CYP27B1 (25-hydroxyvitamin D-1 alpha hydroxylase, mitochondrial), Homo sapiens

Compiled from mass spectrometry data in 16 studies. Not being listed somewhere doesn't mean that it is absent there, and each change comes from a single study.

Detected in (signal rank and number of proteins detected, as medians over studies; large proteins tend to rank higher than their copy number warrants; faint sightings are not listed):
• monocyte-derived macrophages  no. 2000 of 4400 (2 studies, 1700 to 2300)
• D283 Med cells  no. 3200 of 9600 (1 study)
• kidney  no. 3400 of 5400 (2 studies, 3000 to 3900)
• kidney tubules  no. 3300 of 5000 (1 study)
• bronchial epithelial cells (Homo sapiens with Severe acute respiratory syndrome-related coronavirus)  no. 3500 of 5400 (1 study)
• bronchial epithelial cells (Homo sapiens with Severe acute respiratory syndrome coronavirus 2)  no. 3600 of 5400 (1 study)
• bronchial epithelial cells  no. 3700 of 5500 (1 study)
• N/TERT-1 keratinocytes  no. 4700 of 6900 (1 study)
• prostate cancer cells  no. 6600 of 9600 (1 study)

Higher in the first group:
• human HCC827 lung adenocarcinoma cells | gefitinib-resistant HCC827/GR vs parental HCC827 | quantified only in GR resistant (n=3)
• human iPSC-derived macrophages (KOLF2 line) differentiated in culture | LPS (24 h) vs unstimulated | 5.6x (n=3)
• in vitro polarized macrophages derived from blood monocytes of healthy donors | M1 polarization (LPS + IFN-gamma) vs M2 polarization (IL-4 + IL-13) | quantified only in M1 macrophages (n=3)
• monocyte-derived myeloid cells from healthy human blood donors | CAF-induced MDSC vs immature dendritic cells | 2.2x (n=3)

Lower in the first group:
• human A375 melanoma cells | riboflavin-deficient vs 1 µM riboflavin medium, 96 h | 1.8x (n=5)
• human A375 melanoma cells | riboflavin-deficient vs 1 µM riboflavin medium, 144 h | 2.3x (n=5)
• early-stage non-small cell lung cancer tumours | squamous cell carcinoma vs adenocarcinoma | 1.5x (n=32)
• primary human monocyte-derived macrophages differentiated in vitro from blood CD14+ monocytes | M2a (M-CSF, then IL-4 and IL-13) vs M1 (GM-CSF, then LPS and IFN-γ) | quantified only in M1 (n=4)
• human monocyte-derived macrophages | metformin vs no metformin, both with IFN-gamma | 2.5x (n=8)

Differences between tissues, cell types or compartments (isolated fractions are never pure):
• Homo sapiens | cultured fibroblasts vs cultured keratinocytes | quantified only in keratinocytes (n=5)